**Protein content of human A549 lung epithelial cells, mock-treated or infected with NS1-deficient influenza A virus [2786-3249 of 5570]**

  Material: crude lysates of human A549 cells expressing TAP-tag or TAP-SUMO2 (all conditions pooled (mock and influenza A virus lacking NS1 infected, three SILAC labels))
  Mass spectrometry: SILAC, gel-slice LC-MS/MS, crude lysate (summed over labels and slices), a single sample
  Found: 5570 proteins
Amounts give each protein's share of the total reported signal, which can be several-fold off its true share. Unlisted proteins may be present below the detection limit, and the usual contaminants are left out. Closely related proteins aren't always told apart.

PCK2 (Phosphoenolpyruvate carboxykinase [GTP], mitochondrial): 16 ppm; EMC4 (ER membrane protein complex subunit 4): 16 ppm; WASF2 (Actin-binding protein WASF2): 16 ppm; RRP1 (Ribosomal RNA processing protein 1 homolog A): 16 ppm; DDX31 (ATP-dependent DNA helicase DDX31): 16 ppm; BPTF (Nucleosome-remodeling factor subunit BPTF): 16 ppm; PRNP (Major prion protein): 16 ppm; IRF2BP2 (Interferon regulatory factor 2-binding protein 2): 16 ppm; ATP6V1F (V-type proton ATPase subunit F): 16 ppm; PQBP1 (Polyglutamine-binding protein 1): 16 ppm; HDGFL2 (Hepatoma-derived growth factor-related protein 2): 16 ppm; SH3BGRL3 (SH3 domain-binding glutamic acid-rich-like protein 3): 16 ppm; GCC2 (GRIP and coiled-coil domain-containing protein 2): 16 ppm; TMED3 (Transmembrane emp24 domain-containing protein 3): 16 ppm; ARL2BP (ADP-ribosylation factor-like protein 2-binding protein): 16 ppm; BPHL (Serine hydrolase BPHL): 16 ppm; CMTR1 (Cap-specific mRNA (nucleoside-2'-O-)-methyltransferase 1): 16 ppm; POLDIP3 (Polymerase delta-interacting protein 3): 16 ppm; SEPTIN8 (Septin-8): 16 ppm; ARV1 (Protein ARV1): 16 ppm; ACAD9 (Complex I assembly factor ACAD9, mitochondrial): 16 ppm; SEC62 (Translocation protein SEC62): 16 ppm; ATXN2 (Ataxin-2): 16 ppm; PAWR (PRKC apoptosis WT1 regulator protein): 16 ppm; DERL2 (Derlin-2): 16 ppm; PRIM2 (DNA primase large subunit): 16 ppm; DYNLRB1 (Dynein light chain roadblock-type 1): 16 ppm; SIPA1 (Signal-induced proliferation-associated protein 1): 16 ppm.
USP34 (Ubiquitin carboxyl-terminal hydrolase 34): 16 ppm; GBP1 (Guanylate-binding protein 1): 16 ppm; SDF2L1 (Stromal cell-derived factor 2-like protein 1): 16 ppm; IPO8 (Importin-8): 16 ppm; NFKB2 (Nuclear factor NF-kappa-B p100 subunit): 16 ppm; STX7 (Syntaxin-7): 16 ppm; GRAMD1A (Protein Aster-A): 16 ppm; TP53RK (EKC/KEOPS complex subunit TP53RK): 16 ppm; EHBP1L1 (EH domain-binding protein 1-like protein 1): 16 ppm; FAM3C (Protein FAM3C): 16 ppm; HECTD3 (E3 ubiquitin-protein ligase HECTD3): 16 ppm; MED1 (Mediator of RNA polymerase II transcription subunit 1): 16 ppm; IK (Protein Red): 16 ppm; SLC38A2 (Sodium-coupled neutral amino acid symporter 2): 16 ppm; MRPS28 (Small ribosomal subunit protein bS1m): 16 ppm; MRPL2 (Large ribosomal subunit protein uL2m): 16 ppm; DNAJB12 (DnaJ homolog subfamily B member 12): 16 ppm; UTP11 (Probable U3 small nucleolar RNA-associated protein 11): 16 ppm; SMG8 (Nonsense-mediated mRNA decay factor SMG8): 16 ppm; MAIP1 (m-AAA protease-interacting protein 1, mitochondrial): 16 ppm; CSRP2 (Cysteine and glycine-rich protein 2): 16 ppm; NUP54 (Nucleoporin p54): 15 ppm; TTC9C (Tetratricopeptide repeat protein 9C): 15 ppm; FAM83H (Protein FAM83H): 15 ppm; PDPR (Pyruvate dehydrogenase phosphatase regulatory subunit, mitochondrial): 15 ppm; PITHD1 (PITH domain-containing protein 1): 15 ppm; PPWD1 (Peptidylprolyl isomerase domain and WD repeat-containing protein 1): 15 ppm; MMGT1 (ER membrane protein complex subunit 5): 15 ppm.
RIDA (2-iminobutanoate/2-iminopropanoate deaminase): 15 ppm; VPS33B (Vacuolar protein sorting-associated protein 33B): 15 ppm; HERC2 (E3 ubiquitin-protein ligase HERC2): 15 ppm; GRIPAP1 (GRIP1-associated protein 1): 15 ppm; SPAG7 (Sperm-associated antigen 7): 15 ppm; UBE2R2 (Ubiquitin-conjugating enzyme E2 R2): 15 ppm; COX11 (Cytochrome c oxidase assembly protein COX11, mitochondrial): 15 ppm; MAPRE3 (Microtubule-associated protein RP/EB family member 3): 15 ppm; ATP6V1D (V-type proton ATPase subunit D): 15 ppm; RACGAP1 (Rac GTPase-activating protein 1): 15 ppm; ZNF185 (Zinc finger protein 185): 15 ppm; CASK (Peripheral plasma membrane protein CASK): 15 ppm; TRIM56 (E3 ubiquitin-protein ligase TRIM56): 15 ppm; XPC (DNA repair protein complementing XP-C cells): 15 ppm; RAP2B (Ras-related protein Rap-2b): 15 ppm; ATAD2 (ATPase family AAA domain-containing protein 2): 15 ppm; ALG1 (Chitobiosyldiphosphodolichol beta-mannosyltransferase): 15 ppm; HDAC6 (Protein deacetylase HDAC6): 15 ppm; INA (Alpha-internexin): 15 ppm; ZEB1 (Zinc finger E-box-binding homeobox 1): 15 ppm; KGD4 (Alpha-ketoglutarate dehydrogenase component 4): 15 ppm; PARP9 (Protein mono-ADP-ribosyltransferase PARP9): 15 ppm; ATP5ME (ATP synthase F(0) complex subunit e, mitochondrial): 15 ppm; PPIL3 (Peptidyl-prolyl cis-trans isomerase-like 3): 15 ppm; EIF4A2 (Eukaryotic initiation factor 4A-II): 15 ppm; TASOR (Protein TASOR): 15 ppm; NUP50 (Nuclear pore complex protein Nup50): 15 ppm; HAUS6 (HAUS augmin-like complex subunit 6): 15 ppm.
HELLS (Lymphoid-specific helicase): 15 ppm; MRPL53 (Large ribosomal subunit protein mL53): 15 ppm; RAB5B (Ras-related protein Rab-5B): 15 ppm; MPI (Mannose-6-phosphate isomerase): 15 ppm; THOC1 (THO complex subunit 1): 15 ppm; CASP8 (Caspase-8): 15 ppm; SRSF11 (Serine/arginine-rich splicing factor 11): 15 ppm; NDUFB8 (NADH dehydrogenase [ubiquinone] 1 beta subcomplex subunit 8, mitochondrial): 15 ppm; MRPL23 (Large ribosomal subunit protein uL23m): 15 ppm; ATAD1 (Outer mitochondrial transmembrane helix translocase): 15 ppm; NANP (N-acylneuraminate-9-phosphatase): 15 ppm; UBAP2 (Ubiquitin-associated protein 2): 15 ppm; UQCRH (Cytochrome b-c1 complex subunit 6, mitochondrial): 15 ppm; THOC7 (THO complex subunit 7): 15 ppm; AKAP9 (A-kinase anchor protein 9): 15 ppm; PAXX (Protein PAXX): 15 ppm; ARHGAP12 (Rho GTPase-activating protein 12): 15 ppm; STRIP1 (Striatin-interacting protein 1): 15 ppm; SNAP29 (Synaptosomal-associated protein 29): 15 ppm; SLC25A15 (Mitochondrial ornithine transporter 1): 15 ppm; MRPL48 (Large ribosomal subunit protein mL48): 15 ppm; MIA2 (Melanoma inhibitory activity protein 2): 15 ppm; UBE2T (Ubiquitin-conjugating enzyme E2 T): 15 ppm; RTF1 (RNA polymerase-associated protein RTF1 homolog): 15 ppm; ACTR10 (Actin-related protein 10): 15 ppm; NDUFA11 (NADH dehydrogenase [ubiquinone] 1 alpha subcomplex subunit 11): 15 ppm; TDRD7 (Tudor domain-containing protein 7): 15 ppm; EPS15L1 (Epidermal growth factor receptor substrate 15-like 1): 15 ppm.
TMEM14C (Transmembrane protein 14C): 15 ppm; CDIPT (CDP-diacylglycerol--inositol 3-phosphatidyltransferase): 15 ppm; CASP3 (Caspase-3): 15 ppm; ALG5 (Dolichyl-phosphate beta-glucosyltransferase): 15 ppm; NFS1 (Cysteine desulfurase): 15 ppm; AGO2 (Protein argonaute-2): 15 ppm; COMMD10 (COMM domain-containing protein 10): 15 ppm; TRAPPC5 (Trafficking protein particle complex subunit 5): 15 ppm; FN1 (Fibronectin): 15 ppm; RPS28 (Small ribosomal subunit protein eS28): 15 ppm; MIX23 (Protein MIX23): 15 ppm; HEATR6 (HEAT repeat-containing protein 6): 15 ppm; MFGE8 (Lactadherin): 15 ppm; ZNF48 (Zinc finger protein 48): 15 ppm; FASTKD2 (FAST kinase domain-containing protein 2, mitochondrial): 15 ppm; INPPL1 (Phosphatidylinositol 3,4,5-trisphosphate 5-phosphatase 2): 14 ppm; BCS1L (Mitochondrial chaperone BCS1): 14 ppm; NCAPG2 (Condensin-2 complex subunit G2): 14 ppm; ARHGAP17 (Rho GTPase-activating protein 17): 14 ppm; AFDN (Afadin): 14 ppm; SMC6 (Structural maintenance of chromosomes protein 6): 14 ppm; RBM22 (Pre-mRNA-splicing factor RBM22): 14 ppm; VPS35L (VPS35 endosomal protein-sorting factor-like): 14 ppm; PPFIA1 (Liprin-alpha-1): 14 ppm; PSMG2 (Proteasome assembly chaperone 2): 14 ppm; DDX60L (Probable ATP-dependent RNA helicase DDX60-like): 14 ppm; PPP1R10 (Serine/threonine-protein phosphatase 1 regulatory subunit 10): 14 ppm; SMAD4 (Mothers against decapentaplegic homolog 4): 14 ppm.
RAD23A (UV excision repair protein RAD23 homolog A): 14 ppm; MVK (Mevalonate kinase): 14 ppm; RPRD1A (Regulation of nuclear pre-mRNA domain-containing protein 1A): 14 ppm; C17orf75 (Protein Njmu-R1): 14 ppm; DAG1 (Dystroglycan 1): 14 ppm; ANAPC4 (Anaphase-promoting complex subunit 4): 14 ppm; MELTF (Melanotransferrin): 14 ppm; PPP1R9B (Neurabin-2): 14 ppm; ALG2 (Alpha-1,3/1,6-mannosyltransferase ALG2): 14 ppm; USP11 (Ubiquitin carboxyl-terminal hydrolase 11): 14 ppm; PIAS1 (E3 SUMO-protein ligase PIAS1): 14 ppm; SNTB2 (Beta-2-syntrophin): 14 ppm; ATP6V1G1 (V-type proton ATPase subunit G 1): 14 ppm; PACS1 (Phosphofurin acidic cluster sorting protein 1): 14 ppm; MAN1B1 (Endoplasmic reticulum mannosyl-oligosaccharide 1,2-alpha-mannosidase): 14 ppm; MED23 (Mediator of RNA polymerase II transcription subunit 23): 14 ppm; CASTOR2 (Cytosolic arginine sensor for mTORC1 subunit 2): 14 ppm; FAM162A (Protein FAM162A): 14 ppm; HS2ST1 (Heparan sulfate 2-O-sulfotransferase 1): 14 ppm; HDHD3 (Haloacid dehalogenase-like hydrolase domain-containing protein 3): 14 ppm; MAP4K4 (Mitogen-activated protein kinase kinase kinase kinase 4): 14 ppm; TIMM8A (Mitochondrial import inner membrane translocase subunit Tim8 A): 14 ppm; FOXK1 (Forkhead box protein K1): 14 ppm; ARMC10 (Armadillo repeat-containing protein 10): 14 ppm; ANKLE2 (Ankyrin repeat and LEM domain-containing protein 2): 14 ppm; CAMSAP2 (Calmodulin-regulated spectrin-associated protein 2): 14 ppm; CNOT7 (CCR4-NOT transcription complex subunit 7): 14 ppm; GATD1 (Glutamine amidotransferase-like class 1 domain-containing protein 1): 14 ppm.
UTP4 (U3 small nucleolar RNA-associated protein 4 homolog): 14 ppm; ADD2 (Beta-adducin): 14 ppm; YTHDF2 (YTH domain-containing family protein 2): 14 ppm; PRKAB1 (5'-AMP-activated protein kinase subunit beta-1): 14 ppm; LSG1 (Large subunit GTPase 1 homolog): 14 ppm; KIFC3 (Kinesin-like protein KIFC3): 14 ppm; TMT1B (Thiol S-methyltransferase TMT1B): 14 ppm; GPAT3 (Glycerol-3-phosphate acyltransferase 3): 14 ppm; WASHC3 (WASH complex subunit 3): 14 ppm; CARNMT1 (Carnosine N-methyltransferase): 14 ppm; RIOX2 (Ribosomal oxygenase 2): 14 ppm; PKN2 (Serine/threonine-protein kinase N2): 14 ppm; ZNG1E/ZNG1C/ZNG1A (Zinc-regulated GTPase metalloprotein activator 1E): 14 ppm; CELF1 (CUGBP Elav-like family member 1): 14 ppm; DHX16 (Pre-mRNA-splicing factor ATP-dependent RNA helicase DHX16): 14 ppm; ERI1 (3'-5' exoribonuclease 1): 14 ppm; OPA3 (Optic atrophy 3 protein): 14 ppm; ZNF281 (Zinc finger protein 281): 14 ppm; VEZT (Vezatin): 13 ppm; COG5 (Conserved oligomeric Golgi complex subunit 5): 13 ppm; SRFBP1 (Serum response factor-binding protein 1): 13 ppm; PI4KA (Phosphatidylinositol 4-kinase alpha): 13 ppm; BABAM2 (BRISC and BRCA1-A complex member 2): 13 ppm; DUSP12 (Dual specificity protein phosphatase 12): 13 ppm; RRP8 (Ribosomal RNA-processing protein 8): 13 ppm; GOLGA1 (Golgin subfamily A member 1): 13 ppm; SNAPIN (SNARE-associated protein Snapin): 13 ppm; TBL1XR1 (F-box-like/WD repeat-containing protein TBL1XR1): 13 ppm.
GUK1 (Guanylate kinase): 13 ppm; SLC30A7 (Zinc transporter 7): 13 ppm; FAM136A (Protein FAM136A): 13 ppm; CUTC (Copper homeostasis protein cutC homolog): 13 ppm; NMRAL1 (NmrA-like family domain-containing protein 1): 13 ppm; KCMF1 (E3 ubiquitin-protein ligase KCMF1): 13 ppm; RIN1 (Ras and Rab interactor 1): 13 ppm; DNAJB4 (DnaJ homolog subfamily B member 4): 13 ppm; NOP53 (Ribosome biogenesis protein NOP53): 13 ppm; GNAQ (Guanine nucleotide-binding protein G(q) subunit alpha): 13 ppm; RBMS2 (RNA-binding motif, single-stranded-interacting protein 2): 13 ppm; ZNF428 (Zinc finger protein 428): 13 ppm; TMEM11 (Transmembrane protein 11, mitochondrial): 13 ppm; PRAF2 (PRA1 family protein 2): 13 ppm; NUBPL (Iron-sulfur cluster transfer protein NUBPL): 13 ppm; TIMM17B (Mitochondrial import inner membrane translocase subunit Tim17-B): 13 ppm; NSUN5 (28S rRNA (cytosine-C(5))-methyltransferase): 13 ppm; C9orf78 (Splicing factor C9orf78): 13 ppm; PPIG (Peptidyl-prolyl cis-trans isomerase G): 13 ppm; GSTM3 (Glutathione S-transferase Mu 3): 13 ppm; ARFGAP2 (ADP-ribosylation factor GTPase-activating protein 2): 13 ppm; NDUFB6 (NADH dehydrogenase [ubiquinone] 1 beta subcomplex subunit 6): 13 ppm; CLTCL1 (Clathrin heavy chain 2): 13 ppm; TPRKB (EKC/KEOPS complex subunit TPRKB): 13 ppm; GLRX (Glutaredoxin-1): 13 ppm; ANO6 (Anoctamin-6): 13 ppm; PNPLA6 (Patatin-like phospholipase domain-containing protein 6): 13 ppm; LLPH (Protein LLP homolog): 13 ppm.
STX12 (Syntaxin-12): 13 ppm; XPO6 (Exportin-6): 13 ppm; CIAO2B (Cytosolic iron-sulfur assembly component 2B): 13 ppm; LRSAM1 (E3 ubiquitin-protein ligase LRSAM1): 13 ppm; HIKESHI (Protein Hikeshi): 13 ppm; RRAS2 (Ras-related protein R-Ras2): 13 ppm; SSU72 (RNA polymerase II subunit A C-terminal domain phosphatase SSU72): 13 ppm; CCNH (Cyclin-H): 13 ppm; LRRC40 (Leucine-rich repeat-containing protein 40): 13 ppm; TIMM13 (Mitochondrial import inner membrane translocase subunit Tim13): 13 ppm; POLD3 (DNA polymerase delta subunit 3): 13 ppm; SLC16A1 (Monocarboxylate transporter 1): 13 ppm; EIPR1 (EARP and GARP complex-interacting protein 1): 13 ppm; ATP7A (Copper-transporting ATPase 1): 13 ppm; TPMT (Thiopurine S-methyltransferase): 13 ppm; CMIP (C-Maf-inducing protein): 13 ppm; SPECC1 (Cytospin-B): 13 ppm; JPT2 (Jupiter microtubule associated homolog 2): 13 ppm; AIFM2 (Ferroptosis suppressor protein 1): 13 ppm; FTO (Alpha-ketoglutarate-dependent dioxygenase FTO): 13 ppm; VPS4B (Vacuolar protein sorting-associated protein 4B): 13 ppm; SPECC1L (Cytospin-A): 13 ppm; NRBP1 (Nuclear receptor-binding protein): 13 ppm; HINT3 (Adenosine 5'-monophosphoramidase HINT3): 13 ppm; RTF2 (Replication termination factor 2): 13 ppm; SRGAP2 (SLIT-ROBO Rho GTPase-activating protein 2): 13 ppm; CRNKL1 (Crooked neck-like protein 1): 13 ppm; CHCHD6 (MICOS complex subunit MIC25): 13 ppm.
BLM (RecQ-like DNA helicase BLM): 13 ppm; BCAM (Basal cell adhesion molecule): 13 ppm; MINPP1 (Multiple inositol polyphosphate phosphatase 1): 13 ppm; CENPF (Centromere protein F): 13 ppm; VAV2 (Guanine nucleotide exchange factor VAV2): 13 ppm; CCND3 (G1/S-specific cyclin-D3): 13 ppm; TRAF2 (TNF receptor-associated factor 2): 13 ppm; ELMOD2 (ELMO domain-containing protein 2): 13 ppm; SNRPG/SNRPGP15 (Small nuclear ribonucleoprotein G): 13 ppm; SLC4A2 (Anion exchange protein 2): 13 ppm; SPRYD7 (SPRY domain-containing protein 7): 12 ppm; RABGGTB (Geranylgeranyl transferase type-2 subunit beta): 12 ppm; EIF1AD (Probable RNA-binding protein EIF1AD): 12 ppm; ANKRD17 (Ankyrin repeat domain-containing protein 17): 12 ppm; SAMD4B (Protein Smaug homolog 2): 12 ppm; LPGAT1 (Acyl-CoA:lysophosphatidylglycerol acyltransferase 1): 12 ppm; ACTR1B (Beta-centractin): 12 ppm; AGL (Glycogen debranching enzyme): 12 ppm; DOCK1 (Dedicator of cytokinesis protein 1): 12 ppm; CYBA (Cytochrome b-245 light chain): 12 ppm; GAMT (Guanidinoacetate N-methyltransferase): 12 ppm; NOP9 (Nucleolar protein 9): 12 ppm; AKAP8 (A-kinase anchor protein 8): 12 ppm; RIMOC1 (RAB7A-interacting MON1-CCZ1 complex subunit 1): 12 ppm; LANCL2 (LanC-like protein 2): 12 ppm; ANAPC7 (Anaphase-promoting complex subunit 7): 12 ppm; TMEM256 (Transmembrane protein 256): 12 ppm; DR1 (Protein Dr1): 12 ppm.
DCAKD (Dephospho-CoA kinase domain-containing protein): 12 ppm; ELP3 (Elongator complex protein 3): 12 ppm; LSM8 (U6 snRNA-associated Sm-like protein LSm8): 12 ppm; ZMYM3 (Zinc finger MYM-type protein 3): 12 ppm; HARS2 (Histidine--tRNA ligase, mitochondrial): 12 ppm; SF3B5 (Splicing factor 3B subunit 5): 12 ppm; PODXL (Podocalyxin): 12 ppm; METTL3 (N(6)-adenosine-methyltransferase catalytic subunit METTL3): 12 ppm; POP4 (Ribonuclease P protein subunit p29): 12 ppm; MTUS1 (Microtubule-associated tumor suppressor 1): 12 ppm; DNMBP (Dynamin-binding protein): 12 ppm; ZNF787 (Zinc finger protein 787): 12 ppm; SYNJ2 (Synaptojanin-2): 12 ppm; SNF8 (Vacuolar-sorting protein SNF8): 12 ppm; COX20 (Cytochrome c oxidase assembly protein COX20, mitochondrial): 12 ppm; SELENOI (Ethanolaminephosphotransferase 1): 12 ppm; ARHGEF10 (Rho guanine nucleotide exchange factor 10): 12 ppm; AGRN (Agrin): 12 ppm; NUB1 (NEDD8 ultimate buster 1): 12 ppm; NUDT15 (Nucleotide triphosphate diphosphatase NUDT15): 12 ppm; TIMM29 (Mitochondrial import inner membrane translocase subunit Tim29): 12 ppm; TRUB2 (Pseudouridylate synthase TRUB2, mitochondrial): 12 ppm; CDS2 (Phosphatidate cytidylyltransferase 2): 12 ppm; PMF1 (Polyamine-modulated factor 1): 12 ppm; GTF2B (Transcription initiation factor IIB): 12 ppm; SDF4 (45 kDa calcium-binding protein): 12 ppm; CASKIN2 (Caskin-2): 12 ppm; SBNO1 (Protein strawberry notch homolog 1): 12 ppm.
DDX41 (Probable ATP-dependent RNA helicase DDX41): 12 ppm; TSPAN6 (Tetraspanin-6): 12 ppm; TIMMDC1 (Complex I assembly factor TIMMDC1, mitochondrial): 12 ppm; MMAB (Corrinoid adenosyltransferase MMAB): 12 ppm; OSBPL8 (Oxysterol-binding protein-related protein 8): 12 ppm; EHBP1 (EH domain-binding protein 1): 12 ppm; FGF2 (Fibroblast growth factor 2): 12 ppm; MRPS15 (Small ribosomal subunit protein uS15m): 12 ppm; COX6C (Cytochrome c oxidase subunit 6C): 12 ppm; ARHGEF7 (Rho guanine nucleotide exchange factor 7): 12 ppm; CIC (Protein capicua homolog): 12 ppm; PDZD8 (PDZ domain-containing protein 8): 12 ppm; ECE1 (Endothelin-converting enzyme 1): 12 ppm; MRPS11 (Small ribosomal subunit protein uS11m): 12 ppm; SNAP23 (Synaptosomal-associated protein 23): 12 ppm; OCRL (Inositol polyphosphate 5-phosphatase OCRL): 12 ppm; TCF25 (Ribosome quality control complex subunit TCF25): 12 ppm; RNF114 (E3 ubiquitin-protein ligase RNF114): 12 ppm; YTHDC1 (YTH domain-containing protein 1): 12 ppm; ZRANB2 (Zinc finger Ran-binding domain-containing protein 2): 12 ppm; TMEM245 (Transmembrane protein 245): 12 ppm; MGLL (Monoglyceride lipase): 12 ppm; ORC3 (Origin recognition complex subunit 3): 12 ppm; MYCBP (c-Myc-binding protein): 12 ppm; PIP4K2C (Phosphatidylinositol 5-phosphate 4-kinase type-2 gamma): 12 ppm; FAF1 (FAS-associated factor 1): 12 ppm; MAD1L1 (Mitotic spindle assembly checkpoint protein MAD1): 12 ppm; RRAGA/RRAGB (Ras-related GTP-binding protein A): 12 ppm.
PEA15 (Astrocytic phosphoprotein PEA-15): 12 ppm; LDAH (Lipid droplet-associated hydrolase): 12 ppm; FKBP8 (Peptidyl-prolyl cis-trans isomerase FKBP8): 12 ppm; TOMM6 (Mitochondrial import receptor subunit TOM6 homolog): 12 ppm; CHCHD2/CHCHD2P9 (Coiled-coil-helix-coiled-coil-helix domain-containing protein 2): 11 ppm; EXOC1 (Exocyst complex component 1): 11 ppm; SLC7A1 (High affinity cationic amino acid transporter 1): 11 ppm; TSC2 (Tuberin): 11 ppm; GADD45GIP1 (Large ribosomal subunit protein mL64): 11 ppm; GFPT2 (Glutamine--fructose-6-phosphate aminotransferase [isomerizing] 2): 11 ppm; LIMD1 (LIM domain-containing protein 1): 11 ppm; SH3GLB2 (Endophilin-B2): 11 ppm; CBX8 (Chromobox protein homolog 8): 11 ppm; SIRT3 (NAD-dependent protein deacetylase sirtuin-3, mitochondrial): 11 ppm; ADPRS (ADP-ribosylhydrolase ARH3): 11 ppm; ARIH1 (E3 ubiquitin-protein ligase ARIH1): 11 ppm; KRAS (GTPase KRas): 11 ppm; GPATCH1 (G patch domain-containing protein 1): 11 ppm; DPH5 (Diphthine methyl ester synthase): 11 ppm; GSDME (Gasdermin-E): 11 ppm; PLCD3 (1-phosphatidylinositol 4,5-bisphosphate phosphodiesterase delta-3): 11 ppm; SRPK2 (SRSF protein kinase 2): 11 ppm; PIGS (GPI-anchor transamidase component PIGS): 11 ppm; RAB11A (Ras-related protein Rab-11A): 11 ppm; DBI (Acyl-CoA-binding protein): 11 ppm; C11orf98 (Uncharacterized protein C11orf98): 11 ppm; SHPK (Sedoheptulokinase): 11 ppm; STXBP2 (Syntaxin-binding protein 2): 11 ppm.
RNASEH2C (Ribonuclease H2 subunit C): 11 ppm; RBM42 (RNA-binding protein 42): 11 ppm; CCDC22 (Coiled-coil domain-containing protein 22): 11 ppm; CNOT3 (CCR4-NOT transcription complex subunit 3): 11 ppm; EPS15 (Epidermal growth factor receptor substrate 15): 11 ppm; TAPBP (Tapasin): 11 ppm; PCF11 (Pre-mRNA cleavage complex 2 protein Pcf11): 11 ppm; SPC24 (Kinetochore protein Spc24): 11 ppm; ACSL1 (Long-chain-fatty-acid--CoA ligase 1): 11 ppm; MRPL18 (Large ribosomal subunit protein uL18m): 11 ppm; TRIP4 (Activating signal cointegrator 1): 11 ppm; IKBKB (Inhibitor of nuclear factor kappa-B kinase subunit beta): 11 ppm; IMPA2 (Inositol monophosphatase 2): 11 ppm; IGFBP4 (Insulin-like growth factor-binding protein 4): 11 ppm; PHF5A (PHD finger-like domain-containing protein 5A): 11 ppm; AACS (Acetoacetyl-CoA synthetase): 11 ppm; JAK1 (Tyrosine-protein kinase JAK1): 11 ppm; STAU2 (Double-stranded RNA-binding protein Staufen homolog 2): 11 ppm; APIP (Methylthioribulose-1-phosphate dehydratase): 11 ppm; SURF2 (Surfeit locus protein 2): 11 ppm; RICTOR (Rapamycin-insensitive companion of mTOR): 11 ppm; STAM2 (Signal transducing adapter molecule 2): 11 ppm; ARMH3 (Armadillo-like helical domain-containing protein 3): 11 ppm; CD47 (Leukocyte surface antigen CD47): 11 ppm; MED20 (Mediator of RNA polymerase II transcription subunit 20): 11 ppm; PIGK (GPI-anchor transamidase): 11 ppm; RHOT1 (Mitochondrial Rho GTPase 1): 11 ppm; RASA1 (Ras GTPase-activating protein 1): 11 ppm.
EPS8 (Epidermal growth factor receptor kinase substrate 8): 11 ppm; RGS10 (Regulator of G-protein signaling 10): 11 ppm; ANXA10 (Annexin A10): 11 ppm; CD38 (ADP-ribosyl cyclase/cyclic ADP-ribose hydrolase 1): 11 ppm; PHF6 (PHD finger protein 6): 11 ppm; AGFG2 (Arf-GAP domain and FG repeat-containing protein 2): 11 ppm; CARS2 (Probable cysteine--tRNA ligase, mitochondrial): 11 ppm; ORC4 (Origin recognition complex subunit 4): 11 ppm; PTPN6 (Tyrosine-protein phosphatase non-receptor type 6): 11 ppm; MARK2 (Serine/threonine-protein kinase MARK2): 11 ppm; PRRC2A (Protein PRRC2A): 11 ppm; TSPAN14 (Tetraspanin-14): 11 ppm; NDUFS4 (NADH dehydrogenase [ubiquinone] iron-sulfur protein 4, mitochondrial): 11 ppm; SCPEP1 (Retinoid-inducible serine carboxypeptidase): 11 ppm; EP400 (E1A-binding protein p400): 11 ppm; SLC4A7 (Sodium bicarbonate cotransporter 3): 11 ppm; CYP24A1 (1,25-dihydroxyvitamin D(3) 24-hydroxylase, mitochondrial): 11 ppm; TBC1D13 (TBC1 domain family member 13): 11 ppm; FBXO7 (F-box only protein 7): 11 ppm; MOCS2 (Molybdopterin synthase catalytic subunit): 11 ppm; PBRM1 (Protein polybromo-1): 11 ppm; POLR2I (DNA-directed RNA polymerase II subunit RPB9): 11 ppm; IRF3 (Interferon regulatory factor 3): 11 ppm; EXOC2 (Exocyst complex component 2): 11 ppm; DDX60 (Probable ATP-dependent RNA helicase DDX60): 11 ppm; SCARB1 (Scavenger receptor class B member 1): 11 ppm; RHPN2 (Rhophilin-2): 11 ppm; MACROH2A2 (Core histone macro-H2A.2): 11 ppm.
CIAO2A (Cytosolic iron-sulfur assembly component 2A): 11 ppm; NDUFAB1 (Acyl carrier protein, mitochondrial): 11 ppm; HIBCH (3-hydroxyisobutyryl-CoA hydrolase, mitochondrial): 11 ppm; BRI3BP (BRI3-binding protein): 11 ppm; HACD2 (Very-long-chain (3R)-3-hydroxyacyl-CoA dehydratase 2): 11 ppm; DNAJC5 (DnaJ homolog subfamily C member 5): 11 ppm; LAGE3 (EKC/KEOPS complex subunit LAGE3): 11 ppm; FANCD2 (Fanconi anemia group D2 protein): 11 ppm; MTPAP (Poly(A) RNA polymerase, mitochondrial): 11 ppm; AFAP1 (Actin filament-associated protein 1): 11 ppm; SPEN (Msx2-interacting protein): 11 ppm; MID1IP1 (Mid1-interacting protein 1): 11 ppm; RHBDD2 (Rhomboid domain-containing protein 2): 11 ppm; CORO7 (Coronin-7): 11 ppm; SLC35A4 (SLC35A4 upstream open reading frame protein): 11 ppm; MRPS10 (Small ribosomal subunit protein uS10m): 11 ppm; SCAMP2 (Secretory carrier-associated membrane protein 2): 10 ppm; TTC19 (Tetratricopeptide repeat protein 19, mitochondrial): 10 ppm; TNS4 (Tensin-4): 10 ppm; SYNJ2BP (Synaptojanin-2-binding protein): 10 ppm; LEMD3 (Inner nuclear membrane protein Man1): 10 ppm; OSBPL9 (Oxysterol-binding protein-related protein 9): 10 ppm; KCNAB2 (Voltage-gated potassium channel subunit beta-2): 10 ppm; TRADD (Tumor necrosis factor receptor type 1-associated DEATH domain protein): 10 ppm; PHIP (PH-interacting protein): 10 ppm; RAB24 (Ras-related protein Rab-24): 10 ppm; PML (Protein PML): 10 ppm; CHD8 (Chromodomain-helicase-DNA-binding protein 8): 10 ppm.
ARFRP1 (ADP-ribosylation factor-related protein 1): 10 ppm; RMDN1 (Regulator of microtubule dynamics protein 1): 10 ppm; MRPS24 (Small ribosomal subunit protein uS3m): 10 ppm; PALS2 (Protein PALS2): 10 ppm; CAVIN3 (Caveolae-associated protein 3): 10 ppm; SRP19 (Signal recognition particle 19 kDa protein): 10 ppm; MPG (DNA-3-methyladenine glycosylase): 10 ppm; NHERF2 (Na(+)/H(+) exchange regulatory cofactor NHE-RF2): 10 ppm; PBXIP1 (Pre-B-cell leukemia transcription factor-interacting protein 1): 10 ppm; TXN2 (Thioredoxin, mitochondrial): 10 ppm; BLOC1S2 (Biogenesis of lysosome-related organelles complex 1 subunit 2): 10 ppm; RHOT2 (Mitochondrial Rho GTPase 2): 10 ppm; ITCH (E3 ubiquitin-protein ligase Itchy homolog): 10 ppm; AK4 (Adenylate kinase 4, mitochondrial): 10 ppm; GMPR2 (GMP reductase 2): 10 ppm; RBKS (Ribokinase): 10 ppm.